# Cap2 Adenylyl cyclase-associated protein 2 in Mus musculus

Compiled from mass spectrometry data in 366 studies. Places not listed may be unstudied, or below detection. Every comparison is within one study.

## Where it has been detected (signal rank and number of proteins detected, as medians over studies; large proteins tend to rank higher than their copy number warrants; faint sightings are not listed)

  thoracic aorta — rank 220 of 7900 (1 study)
  lens fiber cells — rank 210 of 2300 (1 study)
  cortex — rank 230 of 2500 (5 studies, 120 to 680)
  cardiac outflow tract — rank 370 of 6200 (1 study)
  dentate gyrus — rank 330 of 3800 (2 studies, 280 to 380)
  midbrain — rank 400 of 5100 (1 study)
  diaphragm — rank 440 of 6100 (1 study)
  cerebral cortex — rank 390 of 4500 (15 studies, middle half 350 to 500)
  corpus callosum — rank 420 of 5100 (2 studies, 370 to 470)
  striatum — rank 400 of 4700 (11 studies, middle half 350 to 580)
  lens — rank 330 of 3100 (2 studies, 330 to 340)
  prefrontal cortex — rank 460 of 5600 (4 studies, 290 to 1800)
  medial prefrontal cortex — rank 300 of 2400 (1 study)
  frontal cortex — rank 410 of 4200 (3 studies, 350 to 450)
  muscle-tendon junction — rank 370 of 3400 (1 study)
  hippocampus — rank 420 of 4100 (48 studies, middle half 300 to 490)
  thalamus — rank 480 of 5200 (2 studies, 400 to 560)
  brain — rank 440 of 4400 (48 studies, middle half 350 to 500)
  motor cortex — rank 350 of 2100 (1 study)
  aortic root — rank 400 of 2400 (1 study)
  muscle — rank 580 of 3500 (3 studies, 420 to 620)
  nucleus accumbens — rank 410 of 1700 (4 studies, 270 to 600)
  soleus muscle — rank 660 of 4200 (5 studies, 580 to 980)
  quadriceps muscle — rank 570 of 3100 (3 studies, 420 to 960)
  extensor digitorum longus muscle — rank 600 of 3400 (2 studies, 540 to 670)
  skeletal muscle — rank 610 of 3300 (15 studies, middle half 570 to 800)
  forebrain excitatory neurons — rank 740 of 4700 (1 study)
  right atrium — rank 800 of 5500 (2 studies, 660 to 950)
  ventral tegmental area — rank 630 of 3200 (1 study)
  heart left ventricle — rank 560 of 2500 (8 studies, middle half 500 to 690)
  dentate gyrus granule cell layer — rank 690 of 3700 (1 study)
  left atrium — rank 820 of 5300 (2 studies, 650 to 980)
  cerebellum — rank 680 of 3600 (11 studies, middle half 600 to 730)
  forebrain — rank 780 of 4700 (2 studies, 350 to 1200)
  hypothalamus — rank 720 of 3900 (9 studies, middle half 650 to 870)
  skeletal muscle fibers — rank 400 of 1200 (2 studies, 340 to 460)
  gastrocnemius muscle — rank 650 of 3100 (6 studies, 540 to 1000)
  caudate putamen — rank 470 of 1500 (1 study)
  hippocampal CA pyramidal cell layer — rank 760 of 3800 (1 study)
  olfactory bulb — rank 750 of 3600 (3 studies, 490 to 860)
  tibialis anterior muscle — rank 580 of 2000 (3 studies, 540 to 720)
  heart — rank 800 of 3700 (32 studies, middle half 670 to 1000)
  Purkinje cells — rank 700 of 2600 (1 study)
  rectus femoris muscle — rank 720 of 2700 (1 study)
  aorta — rank 730 of 2800 (6 studies, 420 to 1200)
  left ventricle — rank 960 of 4700 (6 studies, 750 to 1100)
  tendon — rank 860 of 3600 (1 study)
  right ventricle — rank 1000 of 4800 (4 studies, 800 to 1000)
  triceps brachii muscle — rank 660 of 2000 (1 study)
  middle cerebral artery — rank 490 of 1100 (1 study)
  flexor digitorum brevis muscle — rank 630 of 1700 (1 study)
  mixed forebrain culture — rank 920 of 3300 (1 study)
  hippocampal neurons — rank 1400 of 7300 (2 studies, 1200 to 1600)
  cultured hippocampal neurons — rank 1100 of 4400 (1 study)
  spinal cord neural stem cells — rank 1200 of 5400 (1 study)
  small mesenteric artery — rank 550 of 1100 (1 study)
  intestinal smooth muscle — rank 540 of 960 (1 study)
  ventral mesencephalon — rank 660 of 1500 (1 study)
  colon (Mus musculus with Citrobacter rodentium) — rank 1200 of 4700 (1 study)
  cortico-hippocampal neurons — rank 1100 of 3800 (1 study)
  cortical astrocytes — rank 1400 of 6500 (1 study)
  medial forebrain bundle — rank 690 of 1500 (1 study)
  cortical cultures (Mus musculus with Human alphaherpesvirus 1) — rank 1200 of 4100 (1 study)
  cortical cultures — rank 1200 of 4200 (1 study)
  large intestine — rank 1600 of 7300 (1 study)
  superior mesenteric artery — rank 940 of 2400 (1 study)
  embryonic cerebral cortex — rank 1600 of 6200 (2 studies, 1000 to 2100)
  astrocytes — rank 1600 of 6800 (2 studies, 860 to 2400)
  cardiomyocytes — rank 870 of 1800 (3 studies, 610 to 940)
  stomach — rank 1800 of 7700 (3 studies, 1600 to 2200)
  ileum — rank 840 of 1600 (1 study)
  muscle stem cells — rank 1700 of 5900 (2 studies, 1100 to 2200)
  C2C12 myotubes — rank 1400 of 3700 (4 studies, 760 to 2400)
  jejunum — rank 2000 of 7600 (2 studies, 1500 to 2500)
  cecum — rank 1500 of 4200 (1 study)
  spinal cord stem cell cultures — rank 1600 of 4900 (1 study)
  blood plasma — rank 1100 of 2400 (1 study)
  retinal progenitor cells — rank 1600 of 4700 (1 study)
  cerebral microvessels — rank 1200 of 2300 (1 study)
  primary neurons — rank 2300 of 9200 (1 study)
  aortic arch — rank 1100 of 1900 (2 studies, 1000 to 1100)
  heart infarct border zone — rank 1300 of 2900 (1 study)
  retina — rank 1800 of 4800 (7 studies, 1500 to 2500)
  hippocampal slice culture — rank 1100 of 1800 (1 study)
  spinal cord — rank 1600 of 3500 (3 studies, 890 to 1700)
  small intestine — rank 2200 of 6000 (2 studies, 2100 to 2200)
  colon — rank 1700 of 3400 (11 studies, middle half 1300 to 2000)
  intestine — rank 2500 of 7600 (3 studies, 860 to 3600)
  hippocampal graft (Homo sapiens with Mus musculus) — rank 2500 of 7600 (1 study)
  tail tendon — rank 1400 of 2300 (1 study)
  testis — rank 2300 of 5900 (5 studies, 2100 to 2500)
  embryo head — rank 2700 of 7400 (1 study)
  circle of Willis — rank 2000 of 4000 (1 study)
  muscle satellite cells — rank 1700 of 2700 (1 study)
  cortical neurons — rank 2500 of 6000 (5 studies, 560 to 2700)
  neural stem cells — rank 2100 of 4000 (3 studies, 730 to 3600)
  cortical GFP-negative cells — rank 2300 of 3900 (2 studies, 2200 to 2400)
  sperm — rank 2600 of 4600 (2 studies, 2200 to 2900)
  inhibitory forebrain neurons — rank 2300 of 3800 (1 study)
  epididymal white adipose tissue — rank 3000 of 5900 (2 studies, 2800 to 3100)
  round spermatids — rank 2800 of 5200 (1 study)
  brain endothelial cells — rank 2900 of 5500 (3 studies, 2800 to 4200)
  neural retina — rank 3200 of 6200 (2 studies, 1500 to 4900)
  embryonic fibroblasts — rank 3300 of 6700 (6 studies, 1200 to 4200)
  podocytes — rank 3500 of 7400 (1 study)
  lung — rank 3500 of 7400 (8 studies, middle half 3200 to 3900)
  sciatic nerve — rank 3500 of 6700 (4 studies, 2500 to 4300)
  glomeruli — rank 4200 of 9700 (1 study)
  cortical neurons (Mus musculus with West Nile virus) — rank 3000 of 4800 (1 study)
  lung fibroblasts — rank 3800 of 7100 (1 study)
  spleen — rank 4200 of 8600 (3 studies, 1000 to 4200)
  posterior presomitic mesoderm — rank 3900 of 7400 (1 study)
  primary myoblasts — rank 3500 of 6000 (1 study)
  calvarial osteoblasts — rank 3200 of 4800 (1 study)
  neocortex — rank 3400 of 5100 (1 study)
  tenocytes — rank 3700 of 6200 (1 study)
  head — rank 3700 of 5800 (1 study)
  anterior presomitic mesoderm — rank 4200 of 7500 (1 study)
  kidney — rank 4500 of 8200 (3 studies, 2500 to 5600)
  somites — rank 4400 of 7500 (1 study)
  dorsal root ganglion — rank 5000 of 8800 (2 studies)
  ovary — rank 4700 of 7900 (1 study)
  microglia — rank 5600 of 8300 (2 studies, 4900 to 6300)

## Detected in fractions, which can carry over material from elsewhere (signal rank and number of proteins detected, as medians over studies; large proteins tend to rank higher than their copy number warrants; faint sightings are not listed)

  hippocampus, cytosol — rank 230 of 7800 (1 study)
  cerebral cortex, cytosol — rank 260 of 8200 (1 study)
  cortical neurons, membranes — rank 170 of 1900 (1 study)
  hippocampus, plaque penumbra 2 — rank 100 of 440 (1 study)
  cerebral cortex, synaptosomes — rank 410 of 6400 (2 studies, 340 to 480)
  hippocampus, soluble fraction — rank 200 of 1500 (1 study)
  hippocampus, plaque penumbra 1 — rank 100 of 360 (1 study)
  cerebral cortex, synaptoneurosomes — rank 450 of 5500 (2 studies, 340 to 560)
  striatum, synaptosomes — rank 650 of 7800 (1 study)
  frontal cortex, synaptosomes — rank 390 of 2800 (1 study)
  hippocampus, FACS-sorted mossy fiber synaptosomes — rank 370 of 2400 (1 study)
  synaptosomes — rank 370 of 2300 (2 studies, 360 to 380)
  heart, membranes — rank 560 of 4900 (1 study)
  skeletal muscle, insoluble fraction — rank 340 of 1800 (1 study)
  hippocampus, synaptosomes — rank 570 of 4900 (4 studies, 330 to 820)
  striatum synaptosomes, synaptosomes — rank 420 of 2500 (1 study)
  brain, synaptoneurosomes — rank 560 of 4300 (1 study)
  skeletal muscle, soluble fraction — rank 480 of 3100 (1 study)
  cerebral cortex, synaptic fraction — rank 360 of 1700 (1 study)
  primary myoblasts, cytoplasm — rank 570 of 3800 (1 study)
  cultured cancer cell lines, extracellular vesicles — rank 370 of 1400 (1 study)
  brain, synaptic vesicles — rank 570 of 3100 (1 study)
  brain, synaptosomes — rank 480 of 1800 (1 study)
  brain, extracellular vesicles — rank 620 of 2900 (2 studies, 360 to 870)
  heart left ventricle, soluble fraction — rank 750 of 3800 (1 study)
  striatum, synaptic membranes — rank 590 of 2400 (1 study)
  forebrain, integral membranes — rank 570 of 1900 (1 study)
  hippocampus, P2 membrane fraction — rank 700 of 2900 (1 study)
  gastrocnemius muscle, soluble fraction — rank 870 of 4300 (1 study)
  brain, mitochondria — rank 770 of 3100 (1 study)
  astrocytes, culture medium — rank 840 of 3400 (1 study)
  cortical neuron neurites, neurites — rank 970 of 4500 (1 study)
  brain microvessels, microvascular fragments — rank 1500 of 9100 (1 study)
  brain, membranes — rank 1200 of 3900 (3 studies, 810 to 1200)
  cortical neuron soma, soma — rank 1600 of 5800 (1 study)

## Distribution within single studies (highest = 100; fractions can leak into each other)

  brain 100, kidney 16, liver 15
  muscle-tendon junction 100, skeletal muscle 88, tendon 31
  brain 100, liver 19, kidney 18
  brain 100, skeletal muscle 71, heart 47, large intestine 20, down to spleen 4
  dorsal spinal cord 100, sciatic nerve 41, paw skin 23, dorsal root ganglion 18
  fractions of neural stem cells: cytosol 100, whole 59, nucleus 13

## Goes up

  4 weeks vs 1 week of age — brain of C57BL/6J mice — 5.2x (n=9)
  96 h vs 0 h — mouse embryonic stem cell-derived gastruloids — 1.8x (n=3)
  120 h vs 0 h — mouse embryonic stem cell-derived gastruloids — 2x (n=3)
  Bud23 knockout (Mck-Cre) vs Cre-negative littermate control — hearts of 26-day-old Bud23 fl/fl mice — 1.5x (n=3)
  heterozygous Chchd10 mutant knock-in vs wild type — heart tissue of mice — 1.5x (n=4)
  Rbm20 R636Q knock-in vs wild type — NP-40 soluble fraction of left ventricles of 14-17 week old mice — 1.4x (n=6)
  round spermatids vs late diplotene spermatocytes — sorted male germ cells from mouse testis — quantified only in Round spermatids (n=3)

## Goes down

  high-fat diet vs normal chow diet — aorta arch of adult male Ldlr-/- mice — 1.9x (n=5)
  angiotensin II infusion vs saline — aorta segments of adult male Apoe-/- mice — 1.5x (n=48)
  angiotensin II infusion vs saline — aorta segments of adult male Ldlr-/- mice — 1.8x (n=48)
  high-fat diet vs regular chow diet, 6 months — aorta of Ldlr-deficient mice — 2.3x (n=4)
  aged vs postnatal day 25 — brain of mice — 2x (n=3)
  T-cadherin siRNA vs control siRNA — C2C12 mouse myotubes — 1.6x (n=4)
  sorafenib vs DMSO — C2C12 mouse myotubes — 3.4x (n=3)
  wild-type Citrobacter rodentium infection vs uninfected — intestinal epithelial cells isolated from the colon of mice — 2.1x (n=2)
  R6/2 vs non-carrier, both with astrocyte-targeted ZFP — striatum of mice — 1.6x (n=3)
  smooth muscle-specific LRP1 knockout vs wild type — superior mesenteric artery of 14-week-old mice — 2.6x (n=4)

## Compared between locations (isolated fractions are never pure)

  isolated brain endothelial cells vs full brain tissue — Mus musculus — 9.2x lower (n=4)
  cerebellum vs frontal cortex — Mus musculus — 1.7x lower (n=8)
  dorsal spinal cord vs dorsal root ganglia — Mus musculus — 5.5x higher (n=6)
  kidney vs brain — Mus musculus — 6.2x lower (n=2)
  kidney vs brain — Mus musculus — 5.6x lower (n=2)
  liver vs brain — Mus musculus — 6.7x lower (n=2)
  liver vs brain — Mus musculus — 5.3x lower (n=2)
  nucleus vs whole cell input — mouse neural stem cells — 4.4x lower (n=4)
  nucleus vs cytosol — mouse neural stem cells — 7.8x lower (n=4)
  type IIb vs type I fibers — myosin-heavy-chain-immunolabeled, laser-microdissected skeletal muscle fibers from soleus and tibialis anterior of wild-type mice — 2x higher (n=15)
  tendon vs central muscle — soleus muscle of mice, dissected into parts — 2.9x lower (n=4)
  tendon vs muscle-tendon junction — soleus muscle of mice, dissected into parts — 3.2x lower (n=4)

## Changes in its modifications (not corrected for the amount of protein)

  S257 phosphorylation (Q9CYT6): pilocarpine-induced status epilepticus vs mock treatment, both 24 h after, diazepam given to both — hippocampus of adult male C57BL/6N mice — 1.4x lower (n=4)